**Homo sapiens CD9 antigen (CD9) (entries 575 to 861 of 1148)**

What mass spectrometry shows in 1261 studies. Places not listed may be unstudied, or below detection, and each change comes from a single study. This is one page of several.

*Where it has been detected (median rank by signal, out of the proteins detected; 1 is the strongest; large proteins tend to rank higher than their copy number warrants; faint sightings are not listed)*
* HEK293T cells; no. 3100 of 7000 (19 studies, middle half 2500 to 3600)
* urothelial cells; no. 3200 of 7500 (1 study)
* K029A cells; no. 3000 of 6600 (1 study)
* SH-SY5Y cells; no. 3200 of 7300 (6 studies, 2500 to 4200)
* A549-ACE2 cells (Homo sapiens with Severe acute respiratory syndrome coronavirus 2); no. 2800 of 5700 (3 studies, 2000 to 3600)
* NCI-H1568 cells; no. 3200 of 7200 (1 study)
* medulloblastoma tumor; no. 3400 of 8300 (1 study)
* WaGa cells (Homo sapiens with Merkel cell polyomavirus); no. 2400 of 4200 (1 study)
* SCC13 cells; no. 2500 of 4400 (1 study)
* THP-1 cells; no. 3000 of 6000 (3 studies, 620 to 3500)
* urothelial cells (Homo sapiens with BK polyomavirus); no. 3300 of 7500 (1 study)
* HFF-1 cells (Homo sapiens with Monkeypox virus); no. 2100 of 3000 (1 study)
* HepG2 cells; no. 2800 of 5200 (6 studies, 1200 to 6500)
* CD4+ T cells; no. 3400 of 7700 (1 study)
* fibroblasts (Homo sapiens with Murine respirovirus); no. 3300 of 7300 (1 study)
* tumor; no. 3100 of 6200 (1 study)
* stem cell-derived cardiomyocyte aggregates; no. 2500 of 4000 (1 study)
* middle temporal gyrus; no. 2200 of 3200 (1 study)
* OCI-Ly1 cells; no. 3500 of 7900 (1 study)
* Huh7 cells (Homo sapiens with SARS coronavirus); no. 3200 of 6500 (1 study)
* Huh7 cells (Homo sapiens with Severe acute respiratory syndrome coronavirus 2); no. 3100 of 5900 (2 studies, 2200 to 4000)
* HLE-B3 cells; no. 2700 of 4600 (1 study)
* iPSC-derived cardiomyocytes; no. 3700 of 8600 (2 studies, 3600 to 3900)
* ACHN cells; no. 2400 of 3400 (1 study)
* osteosarcoma cells; no. 3400 of 7100 (1 study)
* 451Lu cells; no. 2600 of 4000 (1 study)
* HFFF-TERT fibroblasts (Homo sapiens with Human betaherpesvirus 5); no. 3400 of 7000 (2 studies, 2900 to 3900)
* AC16 cells; no. 3300 of 6500 (2 studies, 3100 to 3400)
* mammary epithelial and breast cancer cell lines; no. 2700 of 4300 (1 study)
* hepatocytes; no. 2900 of 4800 (2 studies, 2700 to 3100)
* HEL92.1.7 cells; no. 3200 of 5800 (1 study)
* Burkitt lymphoma tumor; no. 2900 of 4900 (1 study)
* skull bone marrow; no. 2800 of 4300 (1 study)
* CD34+ hematopoietic stem/progenitor cells; no. 3600 of 7000 (1 study)
* mesangial cells; no. 3500 of 6800 (1 study)
* cortical organoids; no. 3000 of 4900 (1 study)
* 1BR3-hTERT cells; no. 3700 of 7400 (1 study)
* Huh7 cells (Homo sapiens with MERS coronavirus); no. 3600 of 6900 (1 study)
* ovarian clear cell carcinoma cells; no. 3500 of 6100 (1 study)
* medulloblastoma; no. 3900 of 7700 (2 studies, 3400 to 4500)
* MD55A3 cells; no. 4000 of 7700 (1 study)
* blastocyst; no. 3400 of 5800 (1 study)
* NB4 cells; no. 3500 of 6000 (1 study)
* LM2 cells; no. 4000 of 7400 (1 study)
* SK-MEL-147 cells; no. 4100 of 8000 (1 study)
* induced neurons; no. 4400 of 8700 (2 studies, 4000 to 4700)
* leukemic stem/progenitor cells; no. 4200 of 7800 (1 study)
* AML cells; no. 3700 of 6000 (1 study)
* bone marrow mesenchymal stem cells; no. 4000 of 7100 (1 study)
* Flp-In 293 cells; no. 4200 of 7700 (1 study)
* OECM-1 cells; no. 3900 of 6700 (1 study)
* vertebra bone marrow; no. 3500 of 5400 (1 study)
* osteoblasts; no. 4000 of 7100 (1 study)
* stem cell-derived cerebral organoids; no. 3600 of 5600 (1 study)
* mobilized peripheral blood CD34+ cells; no. 4400 of 8300 (1 study)
* giant cell tumor of bone cells; no. 4100 of 7000 (1 study)
* SK-MEL-2 cells; no. 4000 of 6600 (1 study)
* pancreatic neuroendocrine neoplasm; no. 4200 of 7000 (1 study)
* cholangiocytes; no. 4500 of 7500 (1 study)
* iPSC-derived neural cells; no. 4800 of 8300 (1 study)
* SNU-423 cells; no. 4300 of 6600 (1 study)
* cultured breast cell line; no. 4500 of 6900 (1 study)
* GSC456 glioblastoma stem cells; no. 4600 of 7000 (1 study)
* HT-1080 cells; no. 5300 of 8900 (1 study)
* lentoid bodies; no. 5400 of 8700 (1 study)
* KCNR cells; no. 5500 of 8700 (1 study)
* MAST109 cells; no. 5600 of 8700 (1 study)
* Mast97 cells; no. 5900 of 8700 (1 study)

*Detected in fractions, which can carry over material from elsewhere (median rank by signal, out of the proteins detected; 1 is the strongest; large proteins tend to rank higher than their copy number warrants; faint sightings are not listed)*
* C91/PL cells, virions (Homo sapiens with Human T-lymphotropic virus 1); no. 1 of 2100 (1 study)
* brain white matter, myelin; no. 7 of 4600 (1 study)
* umbilical vein endothelial cells, mitochondria; no. 8 of 2900 (1 study)
* umbilical vein endothelial cells, mitochondria (Homo sapiens with Acinetobacter baumannii); no. 10 of 2600 (1 study)
* ARPE-19 cells, extracellular vesicles; no. 9 of 1700 (1 study)
* U2OS cells, mitochondrial membranes; no. 23 of 3600 (1 study)
* NBL-S cells, plasma membrane; no. 27 of 4800 (1 study)
* MDA-MB-231 cells, cell surface; no. 9 of 450 (1 study)
* Kelly cells, plasma membrane; no. 32 of 3400 (1 study)
* ARPE-19 cells, early endosomes; no. 30 of 2600 (1 study)
* RL95-2 cells, extracellular vesicles; no. 23 of 1400 (1 study)
* MCF10A cells, extracellular vesicles; no. 20 of 1000 (3 studies, 6 to 28)
* HUVEC, extracellular matrix deposit; no. 26 of 1700 (1 study)
* neuroblastoma xenograft, plasma membrane; no. 42 of 4300 (1 study)
* glioma cells, extracellular vesicles; no. 21 of 980 (1 study)
* U2OS cells, mitochondria-enriched membranes; no. 42 of 3900 (1 study)
* HT-29 cells, extracellular vesicles; no. 34 of 2300 (1 study)
* endothelial cells, extracellular vesicles; no. 25 of 1100 (1 study)
* NLF cells, plasma membrane; no. 51 of 4300 (1 study)
* amniotic fluid, extracellular vesicles; no. 45 of 3400 (3 studies, 20 to 120)
* IMR-5 cells, plasma membrane; no. 53 of 4500 (1 study)
* spinal cord, synaptoneurosomes; no. 60 of 5500 (1 study)
* LAPC-4 cells, extracellular vesicles; no. 62 of 5600 (1 study)
* MCF7 cells, extracellular vesicles; no. 38 of 2000 (5 studies, 5 to 420)
* brain microvascular endothelial cells, extracellular vesicles (Homo sapiens with Escherichia coli); no. 34 of 1200 (1 study)
* NB-EBC1 cells, plasma membrane; no. 72 of 5000 (1 study)
* SK-OV-3 cells, extracellular vesicles; no. 35 of 1200 (1 study)
* MIHA cells, extracellular vesicles; no. 48 of 1800 (1 study)
* LoVo cells, extracellular vesicles; no. 52 of 2000 (1 study)
* SW480 cells, culture medium; no. 72 of 3700 (2 studies, 36 to 110)
* HCT116 cells, extracellular vesicles; no. 42 of 1200 (2 studies, 18 to 67)
* platelets, extracellular vesicles; no. 29 of 570 (2 studies, 21 to 37)
* lung, extracellular vesicles; no. 52 of 1800 (1 study)
* vascular smooth muscle cells, extracellular vesicles; no. 76 of 3900 (1 study)
* AGS cells, extracellular vesicles (Homo sapiens with Helicobacter pylori); no. 49 of 1600 (1 study)
* cerebral cortex, synaptosomes; no. 36 of 840 (1 study)
* AGS cells, extracellular vesicles; no. 47 of 1400 (1 study)
* SW480 cells, extracellular vesicles; no. 51 of 1600 (2 studies, 29 to 73)
* brain, extracellular matrix; no. 46 of 1200 (1 study)
* MDA-MB-231 cells, extracellular vesicles; no. 46 of 1200 (9 studies, middle half 36 to 55)
* hippocampus, RIPA buffer extract; no. 86 of 4200 (1 study)
* lung, soluble fraction; no. 64 of 2300 (1 study)
* ARPE-19 cells, late endosomes; no. 69 of 2400 (1 study)
* PC-3 cells, extracellular vesicles; no. 49 of 1000 (3 studies, 20 to 760)
* SK-N-BE(2)-C cells, plasma membrane; no. 120 of 4900 (1 study)
* saliva, extracellular vesicles; no. 50 of 900 (2 studies, 40 to 59)
* blood plasma, extracellular vesicles; no. 51 of 940 (8 studies, middle half 42 to 100)
* urine, extracellular vesicles; no. 63 of 1300 (10 studies, middle half 24 to 200)
* PANC-1 cells, extracellular vesicles; no. 88 of 2500 (1 study)
* N/TERT keratinocytes, cell surface; no. 93 of 2800 (1 study)
* COLO 205 cells, extracellular vesicles; no. 83 of 2100 (1 study)
* LS1034 cells, culture medium; no. 140 of 5700 (1 study)
* MHCCLM3 cells, extracellular vesicles; no. 72 of 1500 (1 study)
* SK-N-AS cells, plasma membrane; no. 140 of 4400 (1 study)
* DOK cells, migrasomes; no. 99 of 2300 (1 study)
* HIPEC cells, extracellular vesicles; no. 100 of 2200 (1 study)
* MT-2 cells, extracellular vesicles (Homo sapiens with human T-lymphotropic virus 1); no. 52 of 570 (1 study)
* Expi293F cells, extracellular vesicles; no. 120 of 2900 (1 study)
* glioblastoma cells, mitochondria-associated membranes; no. 190 of 7500 (1 study)
* HBEC34-KT cells, culture medium; no. 160 of 5000 (1 study)
* milk, extracellular vesicles; no. 28 of 140 (1 study)
* 16HBE14o- cells, microvesicles (Homo sapiens with Mycobacteroides abscessus); no. 160 of 4500 (1 study)
* stromal vascular fraction, extracellular vesicles; no. 49 of 390 (1 study)
* cardiac progenitor cells, extracellular vesicles; no. 82 of 960 (2 studies, 61 to 100)
* LNCaP cells, extracellular vesicles; no. 170 of 3800 (1 study)
* MHCC97L cells, extracellular vesicles; no. 100 of 1500 (1 study)
* HIPEC cells, extracellular vesicles (Homo sapiens with Human betaherpesvirus 5); no. 130 of 2300 (1 study)
* platelets, secretome; no. 120 of 1900 (1 study)
* H1299 cells, extracellular vesicles; no. 70 of 640 (1 study)
* cingulate gyrus, sarkosyl-insoluble fraction; no. 91 of 1100 (1 study)
* iPSC-derived astrocytes, extracellular vesicles; no. 170 of 3600 (1 study)
* MM.1S cells, cell surface; no. 150 of 2900 (1 study)
* iPSC-derived astrocytes, extracellular vesicles (Homo sapiens with JC polyomavirus); no. 170 of 3600 (1 study)
* appendix, lysosome-enriched fraction; no. 130 of 2100 (1 study)
* monocyte-derived macrophages, cell surface; no. 90 of 890 (1 study)
* RKO cells, culture medium; no. 140 of 2200 (1 study)
* Caco-2 cells, extracellular vesicles; no. 120 of 1700 (1 study)
* glomerulus, cellular fraction; no. 160 of 2300 (1 study)
* ascites, extracellular vesicles; no. 140 of 1600 (2 studies, 59 to 220)
* P493-6 cells, membranes; no. 180 of 2700 (1 study)
* bone marrow, extracellular vesicles; no. 110 of 950 (1 study)
* MCF7 cells, membrane and organelle fraction; no. 160 of 1800 (1 study)
* trophectoderm stem cells, extracellular vesicles; no. 180 of 2300 (1 study)
* MRC-5 cells, extracellular vesicles; no. 110 of 860 (2 studies)
* induced pluripotent stem cells, mitochondria-enriched membranes; no. 210 of 3300 (1 study)
* 16HBE14o- cells, extracellular vesicles; no. 110 of 830 (1 study)
* prefrontal cortex, small extracellular vesicles; no. 85 of 510 (1 study)
* HEK293T cells, extracellular vesicles; no. 180 of 2300 (4 studies, 51 to 460)
* HEK293 cells, extracellular vesicles; no. 100 of 770 (1 study)
* LoVo cells, culture medium; no. 180 of 2100 (1 study)
* HEK293T cells, mitochondria; no. 210 of 2900 (1 study)
* YTS-1 cells, extracellular vesicles; no. 80 of 410 (1 study)
* cerebrospinal fluid, extracellular vesicles; no. 120 of 880 (2 studies, 99 to 140)
* 16HBE14o- cells, microvesicles; no. 250 of 3800 (1 study)
* IMR-90 cells, soluble fraction; no. 350 of 7100 (1 study)
* SH-SY5Y cells, plasma membrane; no. 290 of 4600 (1 study)
* MOLM-14 cells, extracellular vesicles; no. 230 of 2800 (1 study)
* ASC52telo cells, extracellular vesicles; no. 260 of 3700 (1 study)
* spinal cord, insoluble fraction; no. 120 of 690 (1 study)
* seminal plasma, extracellular vesicles; no. 220 of 2200 (1 study)
* hippocampus, extracellular matrix; no. 100 of 500 (1 study)
* HT-29 cells, culture medium; no. 230 of 2200 (1 study)
* brain, extracellular vesicles; no. 240 of 2400 (2 studies, 140 to 350)
* keratinocytes, culture medium; no. 170 of 1200 (1 study)
* COLO 205 cells, culture medium; no. 240 of 2200 (1 study)
* fibroblasts, virions (human cytomegalovirus with Homo sapiens); no. 100 of 400 (1 study)
* AC16 cells, extracellular vesicles; no. 230 of 2000 (1 study)
* SupT1 cells, virions (Homo sapiens with Human immunodeficiency virus 1); no. 98 of 370 (1 study)
* HCT116 cells, culture medium; no. 250 of 2400 (2 studies, 240 to 260)
* HUVEC, culture medium; no. 290 of 3100 (1 study)
* fibroblasts, mitochondria-enriched membranes; no. 290 of 3100 (1 study)
* cerebral cortex, synaptoneurosomes; no. 390 of 5400 (1 study)
* substantia nigra, neuromelanin granules; no. 230 of 1800 (1 study)
* breast fibroblasts, extracellular vesicles; no. 180 of 1100 (1 study)
* NCCIT cells, membranes; no. 320 of 3400 (1 study)
* bronchial epithelial cells, mucus; no. 350 of 4000 (1 study)
* monocyte-derived macrophages, culture medium; no. 170 of 930 (1 study)
* MRC-5 cells, membranes; no. 290 of 2800 (1 study)
* cerebral organoids, extracellular vesicles; no. 200 of 1300 (1 study)
* carotid atherosclerotic plaque, extracellular vesicles; no. 190 of 1100 (1 study)
* NALM-6 cells, SMA-resistant membranes; no. 140 of 580 (1 study)
* BEAS-2B cells, cytoplasm; no. 360 of 3800 (1 study)
* HCT116 cells, mitochondria; no. 300 of 2700 (1 study)
* HCT116 cells, membranes; no. 330 of 3100 (2 studies, 70 to 580)
* prefrontal cortex, large extracellular vesicles; no. 200 of 1100 (1 study)
* middle frontal gyrus, membranes; no. 250 of 1700 (1 study)
* HCC4011 cells, culture medium; no. 180 of 850 (1 study)
* RS4;11 cells, cell surface; no. 330 of 2600 (1 study)
* skin, amyloid fibril extract; no. 280 of 1900 (1 study)
* nasal epithelial cells, mucus; no. 410 of 4000 (1 study)
* adipocytes, extracellular vesicles; no. 200 of 920 (1 study)
* kidney tubulointerstitium, cellular fraction; no. 300 of 2000 (1 study)
* placental mesenchymal stromal cells, extracellular vesicles; no. 200 of 880 (1 study)
* AsPC-1 cells, culture medium; no. 240 of 1300 (1 study)
* cerebral cortex, microvessels; no. 520 of 6100 (1 study)
* bronchoalveolar lavage fluid, depleted of abundant proteins; no. 180 of 720 (1 study)
* HaCaT cells, culture medium; no. 240 of 1200 (2 studies, 180 to 300)
* frontal cortex, sarkosyl-insoluble fraction; no. 320 of 2100 (1 study)
* myoblasts, membranes; no. 380 of 3000 (1 study)
* H3255 cells, culture medium; no. 210 of 840 (1 study)
* H1975 cells, culture medium; no. 180 of 640 (1 study)
* rhabdomyosarcoma cells, membranes; no. 480 of 4500 (1 study)
* Caco-2 cells, membranes; no. 380 of 2600 (1 study)
* Caco-2 cells, culture medium; no. 350 of 2200 (1 study)
* brain microvascular endothelial cells, extracellular vesicles; no. 360 of 2200 (2 studies, 68 to 650)
* lung, insoluble fraction; no. 280 of 1400 (1 study)
* RT4 cells, amyloid fraction; no. 280 of 1300 (1 study)
* white matter, extracellular vesicles; no. 460 of 3500 (1 study)
* MDA-MB-468 cells, culture medium; no. 390 of 2400 (1 study)
* retina, extracellular vesicles; no. 290 of 1300 (1 study)
* blood plasma, depleted of abundant proteins; no. 420 of 2600 (4 studies, 100 to 810)
* HEK293 cells, exported nanoparticle-condensate complexes; no. 420 of 2500 (1 study)
* aorta, whole extract; no. 380 of 2000 (1 study)
* frontal cortex, aggregate-depleted supernatant; no. 340 of 1500 (1 study)
* breast cancer cell lines, culture medium; no. 330 of 1500 (1 study)
* lung adenocarcinoma cell lines, membranes; no. 400 of 2200 (1 study)
* breast adipose tissue, extracellular vesicles; no. 410 of 2300 (1 study)
* HEK293F cells, microsomes; no. 520 of 3500 (1 study)
* MDA-MB-231 cells, mitochondria; no. 400 of 2100 (1 study)
* virions (Human betaherpesvirus 5 with Homo sapiens); no. 420 of 2300 (2 studies, 360 to 480)
* cerebrospinal fluid, bead-enriched fraction; no. 340 of 1500 (1 study)
* H1703 cells, culture medium; no. 300 of 1100 (1 study)
* PNT2 cells, membranes; no. 490 of 3000 (1 study)
* K562 cells, extracellular vesicles; no. 320 of 1200 (1 study)
* MCF-12F cells, mitochondria; no. 420 of 2100 (1 study)
* aorta, anion exchange late peak; no. 380 of 1700 (1 study)
* MIA PaCa-2 cells, culture medium; no. 470 of 2600 (2 studies, 220 to 720)
* PANC-1 cells, culture medium; no. 440 of 2200 (2 studies, 320 to 570)
* T47D cells, mitochondria; no. 430 of 2100 (1 study)
* pancreatic ductal adenocarcinoma cells, secretome; no. 530 of 3100 (1 study)
* engineered vascular tissue, soluble extract; no. 910 of 8100 (1 study)
* angular gyrus, Sarkosyl-soluble fraction; no. 650 of 4000 (1 study)
* Brodmann area 39 cortex, sarkosyl-insoluble fraction; no. 360 of 1200 (1 study)
* NCI-H358 tumoroids, extracellular matrix extract; no. 520 of 2500 (1 study)
* HF-TERT fibroblasts, cell surface (Homo sapiens with human cytomegalovirus); no. 440 of 1700 (1 study)
* HEK293 cells, mitochondria; no. 590 of 3100 (4 studies, 200 to 790)
* MDA-MB-231 cells, cytosol; no. 690 of 4200 (1 study)
* HCT116 cells, cytoplasm; no. 610 of 3200 (1 study)
* THP-1 macrophages, lipid droplets; no. 430 of 1600 (1 study)
* SUIT-2 cells, culture medium; no. 470 of 1900 (1 study)
* SK-BR-3 cells, membranes; no. 550 of 2500 (1 study)
* BLaER1 cells, chromatin; no. 770 of 4800 (1 study)
* brain, sarkosyl-insoluble fraction; no. 560 of 2500 (1 study)
* RPE1 cells, DNA-protein cross-links; no. 550 of 2200 (1 study)
* HNSCC cell lines, culture medium; no. 640 of 3000 (1 study)
* KM12L4a cells, culture medium; no. 660 of 2700 (1 study)
* retina, RIPA buffer extract; no. 870 of 4600 (1 study)
* IMR-90 cells, insoluble fraction; no. 1200 of 7300 (1 study)
* iPSC-derived astrocytes, culture medium; no. 810 of 3100 (1 study)
* pancreatic cancer cell lines, culture medium; no. 790 of 2900 (2 studies, 500 to 1100)
* colorectal cancer cell lines, culture medium; no. 950 of 4100 (1 study)
* retina, lysis buffer extract; no. 1100 of 4400 (1 study)
* foreskin fibroblasts, cytoplasm; no. 1300 of 5900 (1 study)
* pancreatic cancer cell lines, cell surface; no. 1000 of 3600 (1 study)
* fibroblasts, organelles; no. 1500 of 6700 (1 study)
* metastatic melanoma tissue, extracellular vesicles; no. 1500 of 6000 (1 study)
* fibroblasts, organelles (Homo sapiens with Murine respirovirus); no. 1600 of 6700 (1 study)
* A549 cells, early endosomes (Homo sapiens with Influenza A virus); no. 1800 of 7400 (1 study)
* angular gyrus, sarkosyl-insoluble fraction; no. 1900 of 7500 (1 study)
* A549 cells, late endosomes (Homo sapiens with Influenza A virus); no. 2000 of 7200 (1 study)

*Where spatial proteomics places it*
* plasma membrane; MRC-5 cells, fibroblasts, HFFF2 cells, HCC827 cells, HEK293 cells

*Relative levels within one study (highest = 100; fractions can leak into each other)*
* upper aerodigestive tract cancer cell lines 100, large intestine cancer cell lines 93, ovary cancer cell lines 82, pancreas cancer cell lines 77, down to autonomic ganglia cancer cell lines 8
* HBMEC/ciB cells plasma membrane 100, hCMEC/D3 cells plasma membrane 65, HBMEC/ciB cells crude membranes 65, hCMEC/D3 cells crude membranes 39
* HCC70 cells 100, MCF7 cells 74, HCC1937 cells 61, HCC1954 cells 51, down to HCC1569 cells 32
* HCC1419 cells 100, SUM149PT cells 99, HCC1143 cells 88, MCF7 cells 69, down to MDA-MB-157 cells 23
* MDA-MB-453 cells 100, HCC1937 cells 98, SUM185PE cells 78, MDA-MB-231 cells 64, down to HCC1599 cells 52
* liver sinusoidal endothelial cells 100, hepatic stellate cells 42, Kupffer cells 2
* foreskin fibroblasts 100, induced pluripotent stem cells 41, embryoid bodies 13
* RKO cells 100, induced pluripotent stem cells 39, HT-29 cells 39
* foreskin fibroblasts 100, embryonic stem cells 56, embryoid bodies 27
* ECRF24 cells 100, Caki-2 cells 7, ACHN cells 4, Caki-1 cells 3
* RS4;11 cells cell surface 100, SUP-B15 cells cell surface 14, BV-173 cells cell surface 14, BEL-1 cells cell surface 12, down to EBV B lymphoblastoid cells cell surface 1
* RS4;11 cells 100, HEL92.1.7 cells 29, THP-1 cells 26, NB4 cells 25, down to MV4-11 cells 5
* SK-MEL-3 cells 100, SK-MEL-1 cells 69, SH-4 cells 51, A375 cells 43, down to G-361 cells 31
* SUP-B15 cells 100, P30-OHKUBO cells 88, Kasumi-9 cells 84, NALM-6 cells 67, down to MOLT-16 cells 5
* MCF7 cells extracellular vesicles 100, MDA-MB-453 cells extracellular vesicles 54, ZR-75 cells extracellular vesicles 34, MDA-MB-231 cells extracellular vesicles 17
* KYSE-270 cells 100, TT cells 63, SU.86.86 cells 61, COR-L24 cells 36
* 2102Ep cells 100, foreskin fibroblasts 86, embryonic stem cells 28
* HUVEC 100, iPSC-derived endothelial cells 7, induced pluripotent stem cells 7